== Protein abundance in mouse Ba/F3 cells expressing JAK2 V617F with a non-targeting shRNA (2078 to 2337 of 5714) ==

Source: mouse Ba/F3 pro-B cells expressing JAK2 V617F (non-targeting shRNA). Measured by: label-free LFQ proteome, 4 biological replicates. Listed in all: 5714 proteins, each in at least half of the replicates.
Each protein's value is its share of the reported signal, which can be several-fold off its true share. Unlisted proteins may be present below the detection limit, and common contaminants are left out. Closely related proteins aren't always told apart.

2078. Ran-binding protein 9 (Ranbp9); 63 ppm
2079. COMM domain-containing protein 3 (Commd3); 63 ppm
2080. E3 ubiquitin-protein ligase TRIP12 (Trip12); 63 ppm
2081. Ras-related protein Rab-44 (Rab44); 63 ppm
2082. Large ribosomal subunit protein mL53 (Mrpl53); 63 ppm
2083. Calpastatin (Cast); 63 ppm
2084. ATP-dependent Clp protease proteolytic subunit, mitochondrial (Clpp); 63 ppm
2085. Serine/threonine-protein kinase MARK2 (Mark2); 63 ppm
2086. Ribonuclease P protein subunit p30 (Rpp30); 63 ppm
2087. NAD(P)H dehydrogenase [quinone] 1 (Nqo1); 63 ppm
2088. Small COPII coat GTPase SAR1B (Sar1b); 63 ppm
2089. Caspase-7 (Casp7); 63 ppm
2090. Signal transducing adapter molecule 1 (Stam); 63 ppm
2091. Ribosomal biogenesis protein LAS1L (Las1l); 63 ppm
2092. Mitotic spindle assembly checkpoint protein MAD1 (Mad1l1); 63 ppm
2093. 55 kDa erythrocyte membrane protein (Mpp1); 63 ppm
2094. Differentially expressed in FDCP 6 (Def6); 63 ppm
2095. DDB1- and CUL4-associated factor 8 (Dcaf8); 62 ppm
2096. Serine incorporator 3 (Serinc3); 62 ppm
2097. Signal peptide peptidase (Hm13); 62 ppm
2098. Bifunctional UDP-N-acetylglucosamine 2-epimerase/N-acetylmannosamine kinase (Gne); 62 ppm
2099. Inositol 1,4,5-trisphosphate-gated calcium channel ITPR1 (Itpr1); 62 ppm
2100. Signal recognition particle receptor subunit alpha (Srpra); 62 ppm
2101. Small ubiquitin-related modifier 1 (Sumo1); 62 ppm
2102. Nucleoporin Nup37 (Nup37); 62 ppm
2103. PAN2-PAN3 deadenylation complex catalytic subunit Pan2 (Pan2); 62 ppm
2104. Protein polybromo-1 (Pbrm1); 62 ppm
2105. Transmembrane emp24 domain-containing protein 9 (Tmed9); 62 ppm
2106. Peroxisomal biogenesis factor 19 (Pex19); 62 ppm
2107. Methylcrotonoyl-CoA carboxylase beta chain, mitochondrial (Mccc2); 62 ppm
2108. Translocation protein SEC63 homolog (Sec63); 62 ppm
2109. DDB1- and CUL4-associated factor 1 (Dcaf1); 61 ppm
2110. Ring finger protein 113A2 (Rnf113a2); 61 ppm
2111. Peptidyl-prolyl cis-trans isomerase G (Ppig); 61 ppm
2112. Exosome complex component RRP46 (Exosc5); 61 ppm
2113. N-terminal kinase-like protein (Scyl1); 61 ppm
2114. DNA primase small subunit (Prim1); 61 ppm
2115. Solute carrier family 2, facilitated glucose transporter member 1 (Slc2a1); 61 ppm
2116. Lysine-specific demethylase 2A (Kdm2a); 61 ppm
2117. Signal peptidase complex subunit 3 (Spcs3); 61 ppm
2118. RNA exonuclease 4 (Rexo4); 61 ppm
2119. Guanylate-binding protein 7 (Gbp7); 61 ppm
2120. Integrator complex subunit 4 (Ints4); 61 ppm
2121. Golgin subfamily A member 2 (Golga2); 61 ppm
2122. Membrane-associated progesterone receptor component 1 (Pgrmc1); 61 ppm
2123. Acylglycerol kinase, mitochondrial (Agk); 61 ppm
2124. SHC SH2 domain-binding protein 1 (Shcbp1); 61 ppm
2125. Mitochondrial-processing peptidase subunit beta (Pmpcb); 61 ppm
2126. ADP-ribosylation factor 6 (Arf6); 60 ppm
2127. Leucine carboxyl methyltransferase 1 (Lcmt1); 60 ppm
2128. V-type proton ATPase subunit G 1 (Atp6v1g1); 60 ppm
2129. SR-related CTD-associated factor 11 (Scaf11); 60 ppm
2130. Regulator of microtubule dynamics protein 3 (Rmdn3); 60 ppm
2131. V-type proton ATPase subunit F (Atp6v1f); 60 ppm
2132. Nucleoporin NUP188 (Nup188); 60 ppm
2133. Rho-associated protein kinase 1 (Rock1); 60 ppm
2134. CCR4-NOT transcription complex subunit 9 (Cnot9); 60 ppm
2135. Runt-related transcription factor 1 (Runx1); 60 ppm
2136. Mannose-6-phosphate isomerase (Mpi); 60 ppm
2137. Protein disulfide-isomerase TMX3 (Tmx3); 60 ppm
2138. Golgi membrane protein 1 (Golm1); 60 ppm
2139. Protein S100-A10 (S100a10); 60 ppm
2140. Dehydrogenase/reductase SDR family member 4 (Dhrs4); 60 ppm
2141. Transcriptional regulator QRICH1 (Qrich1); 60 ppm
2142. Nipped-B-like protein (Nipbl); 59 ppm
2143. Inositol hexakisphosphate and diphosphoinositol-pentakisphosphate kinase 2 (Ppip5k2); 59 ppm
2144. DNA-directed RNA polymerase I subunit RPA2 (Polr1b); 59 ppm
2145. Protein CMSS1 (Cmss1); 59 ppm
2146. Nuclear cap-binding protein subunit 2 (Ncbp2); 59 ppm
2147. Endoplasmic reticulum junction formation protein lunapark (Lnpk); 59 ppm
2148. Multifunctional procollagen lysine hydroxylase and glycosyltransferase LH3 (Plod3); 59 ppm
2149. Nucleoporin NUP35 (Nup35); 59 ppm
2150. RNA-binding protein 4 (Rbm4/Rbm4b); 59 ppm
2151. Surfeit locus protein 4 (Surf4); 59 ppm
2152. U3 small nucleolar RNA-associated protein 25 homolog (Utp25); 59 ppm
2153. Trafficking protein particle complex subunit 3 (Trappc3); 59 ppm
2154. Exosome complex exonuclease RRP42 (Exosc7); 59 ppm
2155. Polycomb protein EED (Eed); 59 ppm
2156. T-cell-specific guanine nucleotide triphosphate-binding protein 1 (Tgtp1); 59 ppm
2157. aldose reductase (Akr1b10); 59 ppm
2158. 60S ribosomal export protein NMD3 (Nmd3); 59 ppm
2159. Coatomer subunit zeta-1 (Copz1); 59 ppm
2160. ADP-ribosylation factor GTPase-activating protein 1 (Arfgap1); 59 ppm
2161. Membrane-associated progesterone receptor component 2 (Pgrmc2); 58 ppm
2162. Proteasomal ubiquitin receptor ADRM1 (Adrm1); 58 ppm
2163. Beta-actin-like protein 2 (Actbl2); 58 ppm
2164. Protein KTI12 homolog (Kti12); 58 ppm
2165. Transmembrane protein 214 (Tmem214); 58 ppm
2166. Protein arginine N-methyltransferase 7 (Prmt7); 58 ppm
2167. Poly(A)-specific ribonuclease PARN (Parn); 58 ppm
2168. Serine/threonine-protein kinase PLK1 (Plk1); 58 ppm
2169. FAS-associated factor 2 (Faf2); 58 ppm
2170. Metallothionein-2 (Mt2); 58 ppm
2171. Thymidylate kinase (Dtymk); 58 ppm
2172. Cell division cycle protein 16 homolog (Cdc16); 58 ppm
2173. Ribosome quality control complex subunit NEMF (Nemf); 58 ppm
2174. Tyrosine-protein phosphatase non-receptor type 7 (Ptpn7); 58 ppm
2175. Cytochrome b-c1 complex subunit 9 (Uqcr10); 58 ppm
2176. tRNA N6-adenosine threonylcarbamoyltransferase (Osgep); 58 ppm
2177. Glycogen [starch] synthase, muscle (Gys1); 58 ppm
2178. Aspartate--tRNA ligase, mitochondrial (Dars2); 58 ppm
2179. Dual specificity mitogen-activated protein kinase kinase 4 (Map2k4); 58 ppm
2180. Translation machinery-associated protein 16 (Tma16); 58 ppm
2181. Secretory carrier-associated membrane protein 2 (Scamp2); 58 ppm
2182. Disks large-associated protein 5 (Dlgap5); 58 ppm
2183. Mitochondrial disaggregase (Clpb); 58 ppm
2184. DEAH (Asp-Glu-Ala-His) box polypeptide 37 (Dhx37); 57 ppm
2185. Receptor-interacting serine/threonine-protein kinase 1 (Ripk1); 57 ppm
2186. Transcriptional activator protein Pur-alpha (Pura); 57 ppm
2187. Small ribosomal subunit protein mS27 (Mrps27); 57 ppm
2188. Processing of precursor 1, ribonuclease P/MRP family, (S. cerevisiae) (Pop1); 57 ppm
2189. Small ribosomal subunit protein mS23 (Mrps23); 57 ppm
2190. Putative protein-lysine deacylase ABHD14B (Abhd14b); 57 ppm
2191. Integrator complex subunit 13 (IntS13); 57 ppm
2192. V-type proton ATPase 116 kDa subunit a 1 (Atp6v0a1); 57 ppm
2193. Single-stranded DNA-binding protein, mitochondrial (Ssbp1); 57 ppm
2194. E3 ubiquitin-protein ligase RBBP6 (Rbbp6); 57 ppm
2195. DNA-directed RNA polymerases I, II, and III subunit RPABC1 (Polr2e); 57 ppm
2196. DNA-directed RNA polymerases I and III subunit RPAC2 (Polr1d); 57 ppm
2197. Unconventional myosin-Va (Myo5a); 57 ppm
2198. Serine/threonine-protein phosphatase 6 catalytic subunit (Ppp6c); 57 ppm
2199. Neuroplastin (Nptn); 57 ppm
2200. Influenza virus NS1A-binding protein homolog (Ivns1abp); 56 ppm
2201. Rho GTPase-activating protein 25 (Arhgap25); 56 ppm
2202. Transformation/transcription domain-associated protein (Trrap); 56 ppm
2203. G-patch domain and KOW motifs-containing protein (Gpkow); 56 ppm
2204. DnaJ homolog subfamily C member 3 (Dnajc3); 56 ppm
2205. Endoribonuclease LACTB2 (Lactb2); 56 ppm
2206. Exocyst complex component 4 (Exoc4); 56 ppm
2207. Transportin-2 (Tnpo2); 56 ppm
2208. Transmembrane emp24 domain-containing protein 7 (Tmed7); 56 ppm
2209. Tumor necrosis factor receptor type 1-associated DEATH domain protein (Tradd); 56 ppm
2210. Transducin beta-like protein 2 (Tbl2); 56 ppm
2211. Rab3 GTPase-activating protein catalytic subunit (Rab3gap1); 56 ppm
2212. YLP motif-containing protein 1 (Ylpm1); 56 ppm
2213. Small ribosomal subunit protein mS39 (Ptcd3); 56 ppm
2214. OTU domain-containing protein 4 (Otud4); 56 ppm
2215. Dynein light chain roadblock-type 1 (Dynlrb1); 56 ppm
2216. Serine/threonine-protein phosphatase 4 regulatory subunit 3A (Ppp4r3a); 56 ppm
2217. Phospholipid scramblase 1 (Plscr1); 56 ppm
2218. Eukaryotic translation initiation factor 2D (Eif2d); 56 ppm
2219. Transcription factor A, mitochondrial (Tfam); 56 ppm
2220. Ras-related GTP-binding protein C (Rragc/Rragd); 56 ppm
2221. Mitochondrial import receptor subunit TOM22 homolog (Tomm22); 56 ppm
2222. Nibrin (Nbn); 56 ppm
2223. NADH dehydrogenase [ubiquinone] 1 beta subcomplex subunit 5, mitochondrial (Ndufb5); 56 ppm
2224. RNA-binding protein FXR2 (Fxr2); 56 ppm
2225. 17S U2 SnRNP complex component HTATSF1 (Htatsf1); 56 ppm
2226. Prolyl-tRNA synthetase associated domain-containing protein 1 (Prorsd1); 55 ppm
2227. Sentrin-specific protease 3 (Senp3); 55 ppm
2228. Mitotic checkpoint serine/threonine-protein kinase BUB1 beta (Bub1b); 55 ppm
2229. DNA-directed RNA polymerases I, II, and III subunit RPABC3 (Polr2h); 55 ppm
2230. CLIP-associating protein 2 (Clasp2); 55 ppm
2231. Inositol 1,4,5-triphosphate receptor associated 1 (Irag1); 55 ppm
2232. 3-hydroxyisobutyryl-CoA hydrolase, mitochondrial (Hibch); 55 ppm
2233. Polymerase delta-interacting protein 2 (Poldip2); 55 ppm
2234. E3 ubiquitin-protein ligase CBL (Cbl); 55 ppm
2235. Homeobox protein cut-like 1 (Cux1); 55 ppm
2236. SEC24 homolog D, COPII coat complex component (Sec24d); 55 ppm
2237. Small ribosomal subunit protein uS5m (Mrps5); 55 ppm
2238. Serine/threonine-protein kinase 26 (Stk26); 55 ppm
2239. Pyruvate dehydrogenase protein X component, mitochondrial (Pdhx); 55 ppm
2240. Gamma-adducin (Add3); 55 ppm
2241. Syntaxin-binding protein 5 (Stxbp5); 55 ppm
2242. Proteasome inhibitor PI31 subunit (Psmf1); 55 ppm
2243. Lymphokine-activated killer T-cell-originated protein kinase (Pbk); 55 ppm
2244. BRCA2 and CDKN1A-interacting protein (Bccip); 55 ppm
2245. Prolyl 3-hydroxylase OGFOD1 (Ogfod1); 55 ppm
2246. Protein FAM107B (Fam107b); 55 ppm
2247. Endoplasmic reticulum membrane protein complex subunit 7 (Emc7); 55 ppm
2248. Serine/arginine-rich splicing factor 9 (Srsf9); 55 ppm
2249. Peptidyl-prolyl cis-trans isomerase-like 4 (Ppil4); 55 ppm
2250. Synaptic vesicular amine transporter (Slc18a2); 55 ppm
2251. NEDD8-activating enzyme E1 regulatory subunit (Nae1); 55 ppm
2252. NADH dehydrogenase [ubiquinone] iron-sulfur protein 7, mitochondrial (Ndufs7); 55 ppm
2253. Guanine nucleotide-binding protein G(i) subunit alpha-3 (Gnai3); 54 ppm
2254. Phostensin (Ppp1r18); 54 ppm
2255. NAD(P)H-hydrate epimerase (Naxe); 54 ppm
2256. 2-iminobutanoate/2-iminopropanoate deaminase (Rida); 54 ppm
2257. Guanine nucleotide-binding protein G(s) subunit alpha isoforms short (Gnas); 54 ppm
2258. EMILIN-2 (Emilin2); 54 ppm
2259. Transmembrane 9 superfamily member 4 (Tm9sf4); 54 ppm
2260. E3 ubiquitin-protein ligase RING2 (Rnf2); 54 ppm
2261. Polyglutamine-binding protein 1 (Pqbp1); 54 ppm
2262. Glycogen debranching enzyme (Agl); 54 ppm
2263. Serine/threonine-protein kinase PRP4 homolog (Prp4k); 54 ppm
2264. 5-taurinomethyluridine-[tRNA] synthase subunit GTPB3, mitochondrial (Gtpbp3); 54 ppm
2265. Dipeptidyl peptidase 1 (Ctsc); 54 ppm
2266. DDB1 and CUL4 associated factor 8 like (Dcaf8l); 54 ppm
2267. General transcription factor IIF subunit 1 (Gtf2f1); 54 ppm
2268. Mis18-binding protein 1 (Mis18bp1); 54 ppm
2269. Signal-induced proliferation-associated 1-like protein 1 (Sipa1l1); 53 ppm
2270. Ubiquitin-like-conjugating enzyme ATG3 (Atg3); 53 ppm
2271. Lys-63-specific deubiquitinase BRCC36 (Brcc3); 53 ppm
2272. Large ribosomal subunit protein uL15m (Mrpl15); 53 ppm
2273. CUE domain-containing protein 2 (Cuedc2); 53 ppm
2274. Protein BRICK1 (Brk1); 53 ppm
2275. ATP-dependent RNA helicase DHX30 (Dhx30); 53 ppm
2276. Elongator complex protein 4 (Elp4); 53 ppm
2277. PIH1 domain-containing protein 1 (Pih1d1); 53 ppm
2278. Guanine nucleotide-binding protein-like 1 (Gnl1); 53 ppm
2279. Protein SDA1 homolog (Sdad1); 53 ppm
2280. Lysosomal protective protein (Ctsa); 53 ppm
2281. DNA-directed RNA polymerase II subunit RPB11 (Polr2j); 53 ppm
2282. Lariat debranching enzyme (Dbr1); 53 ppm
2283. tRNA wybutosine-synthesizing protein 4 (Lcmt2); 53 ppm
2284. Armadillo repeat-containing protein 8 (Armc8); 53 ppm
2285. Regulator of nonsense transcripts 2 (Upf2); 53 ppm
2286. 2',5'-phosphodiesterase 12 (Pde12); 53 ppm
2287. NADH dehydrogenase [ubiquinone] iron-sulfur protein 5 (Ndufs5); 53 ppm
2288. Talin-2 (Tln2); 53 ppm
2289. Docking protein 2 (Dok2); 53 ppm
2290. Recombining binding protein suppressor of hairless (Rbpj); 53 ppm
2291. THO complex subunit 5 homolog (Thoc5); 53 ppm
2292. Serine/threonine-protein phosphatase 4 catalytic subunit (Ppp4c); 53 ppm
2293. DNA repair protein SWI5 homolog (Swi5); 53 ppm
2294. Golgin subfamily A member 5 (Golga5); 53 ppm
2295. Protein PRRC1 (Prrc1); 53 ppm
2296. NADH dehydrogenase [ubiquinone] 1 subunit C2 (Ndufc2); 53 ppm
2297. Cyclin-A2 (Ccna2); 53 ppm
2298. HBS1-like protein (Hbs1l); 53 ppm
2299. Elongator complex protein 5 (Elp5); 52 ppm
2300. D-glutamate cyclase, mitochondrial (Dglucy); 52 ppm
2301. Large neutral amino acids transporter small subunit 1 (Slc7a5); 52 ppm
2302. MICOS complex subunit Mic25 (Chchd6); 52 ppm
2303. Cyclin-dependent kinase 2 (Cdk2); 52 ppm
2304. Pre-mRNA-splicing factor RBM22 (Rbm22); 52 ppm
2305. Alpha-2-macroglobulin receptor-associated protein (Lrpap1); 52 ppm
2306. Set1/Ash2 histone methyltransferase complex subunit ASH2 (Ash2l); 52 ppm
2307. Acireductone dioxygenase (Adi1); 52 ppm
2308. Mitochondrial import inner membrane translocase subunit Tim8 B (Timm8b); 52 ppm
2309. Zinc transporter ZIP10 (Slc39a10); 52 ppm
2310. Cyclin-dependent kinase 11B (Cdk11b); 52 ppm
2311. ATP-dependent RNA helicase DDX3Y (Ddx3y); 52 ppm
2312. Nucleolar protein 9 (Nop9); 52 ppm
2313. Solute carrier family 4 (anion exchanger), member 1, adaptor protein (Slc4a1ap); 52 ppm
2314. Ubiquitin-fold modifier 1 (Ufm1); 52 ppm
2315. U3 small nucleolar ribonucleoprotein protein IMP3 (Imp3); 52 ppm
2316. Probable aminopeptidase NPEPL1 (Npepl1); 52 ppm
2317. Ubiquitin-protein ligase E3C (Ube3c); 52 ppm
2318. Legumain (Lgmn); 52 ppm
2319. Protein KRI1 homolog (Kri1); 52 ppm
2320. Melanoma inhibitory activity protein 2 (Mia2); 52 ppm
2321. Cysteine desulfurase (Nfs1); 52 ppm
2322. Tyrosine-protein phosphatase non-receptor type 2 (Ptpn2); 52 ppm
2323. Deubiquitinase OTUD6B (Otud6b); 52 ppm
2324. Protein NDRG1 (Ndrg1); 52 ppm
2325. PH-interacting protein (Phip); 52 ppm
2326. DNA repair protein XRCC1 (Xrcc1); 52 ppm
2327. Reticulon-1 (Rtn1); 52 ppm
2328. WASH complex subunit 5 (Washc5); 51 ppm
2329. Ubiquitin-associated and SH3 domain-containing protein A (Ubash3a); 51 ppm
2330. GDP-L-fucose synthase (Gfus); 51 ppm
2331. Signal-induced proliferation-associated protein 1 (Sipa1); 51 ppm
2332. Nucleoporin SEH1 (Seh1l); 51 ppm
2333. tRNA (32-2'-O)-methyltransferase regulator THADA (Thada); 51 ppm
2334. Pre-mRNA-splicing factor ATP-dependent RNA helicase DHX16 (Dhx16); 51 ppm
2335. NADP-dependent malic enzyme (Me1); 51 ppm
2336. Serine/threonine-protein kinase WNK1 (Wnk1); 51 ppm
2337. Lipopolysaccharide-responsive and beige-like anchor protein (Lrba); 51 ppm